# Homo sapiens SLC32A1 Vesicular inhibitory amino acid transporter

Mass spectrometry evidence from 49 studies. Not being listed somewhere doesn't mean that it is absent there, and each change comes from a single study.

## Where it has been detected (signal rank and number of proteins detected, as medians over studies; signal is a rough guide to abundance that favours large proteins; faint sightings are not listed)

  substantia nigra | no. 390 of 3200 (4 studies, 130 to 630)
  temporal cortex | no. 1100 of 4800 (2 studies, 880 to 1200)
  cerebral cortex | no. 1400 of 5500 (5 studies, 840 to 2700)
  olfactory bulb | no. 1100 of 3000 (2 studies, 540 to 1600)
  prefrontal cortex | no. 1500 of 5000 (2 studies, 900 to 2100)
  iPSC-derived cortical neurons | no. 1400 of 4600 (1 study)
  brainstem | no. 1400 of 4000 (1 study)
  dentate gyrus | no. 1600 of 4900 (1 study)
  entorhinal cortex | no. 1600 of 4800 (1 study)
  brain | no. 1600 of 4700 (3 studies, 650 to 2400)
  hippocampus | no. 1700 of 4200 (3 studies, 1500 to 2200)
  white matter | no. 2200 of 6900 (1 study)
  parietal cortex | no. 1600 of 3700 (1 study)
  cerebellum | no. 1700 of 3800 (3 studies, 960 to 2600)
  occipital cortex | no. 1800 of 3800 (1 study)
  premotor cortex | no. 1800 of 3700 (1 study)
  motor cortex | no. 1700 of 3000 (1 study)
  CA1 region of hippocampus | no. 2300 of 5300 (1 study)
  hippocampal graft (Homo sapiens with Mus musculus) | no. 2800 of 7600 (1 study)
  temporal lobe | no. 2100 of 3800 (1 study)
  perirhinal cortex | no. 2400 of 4900 (1 study)
  SK-N-BE(2) cells | no. 3100 of 7600 (1 study)
  sensorimotor cortex | no. 2100 of 3200 (1 study)
  frontal cortex | no. 2300 of 3900 (4 studies, 1900 to 3200)
  iPSC-derived dopaminergic neurons | no. 3400 of 8800 (1 study)
  dorsolateral prefrontal cortex | no. 2000 of 2800 (1 study)
  cortical organoids | no. 2600 of 4900 (1 study)
  middle temporal gyrus | no. 2100 of 3200 (1 study)
  high-grade glioma | no. 2800 of 4600 (1 study)
  cerebral organoids | no. 4000 of 7500 (3 studies, 2800 to 5200)
  iPSC-derived neural cells | no. 4600 of 8300 (1 study)
  iPSC-derived neuronal cells | no. 4700 of 7600 (1 study)

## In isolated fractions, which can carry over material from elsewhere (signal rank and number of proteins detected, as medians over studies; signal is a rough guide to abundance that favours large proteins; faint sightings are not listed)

  cerebral cortex, sarkosyl-insoluble fraction | no. 270 of 1800 (1 study)
  substantia nigra, synaptosomes | no. 270 of 1100 (1 study)
  hippocampus, RIPA buffer extract | no. 1200 of 4200 (1 study)
  cerebral cortex, synaptoneurosomes | no. 1300 of 5400 (1 study)
  retina, RIPA buffer extract | no. 1300 of 4600 (1 study)

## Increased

  human cerebral organoids derived from stem cells; day 70 vs day 0 of differentiation: 2.4x (n=4)
  human cerebral organoids derived from stem cells; day 120 vs day 0 of differentiation: 3.5x (n=4)
  human neural stem cells differentiated in culture for 14 days vs human neural stem cells in culture; 14 days of differentiation (PBS) vs undifferentiated: quantified only in PBS (n=3)
  human hiPSC-derived Ngn2-induced neurons vs human hiPSCs; Ngn2-induced neurons (18 days) vs hiPSCs: 15x (n=2)
  neurons differentiated from human pluripotent stem cells; fragile X syndrome vs control: 2.7x (n=4)

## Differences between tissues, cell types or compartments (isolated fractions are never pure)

  extracellular vesicles isolated by density gradient from postmortem brain tissue of individuals with Alzheimer's disease; density fraction 4 (endo-lysosomal-enriched EVs) vs fraction 1 (plasma membrane-enriched EVs): 1.7x higher (n=8)
  Homo sapiens prefrontal cortex; large EVs vs small EVs, both from non-demented controls: 3.2x lower (n=3, technical repeats)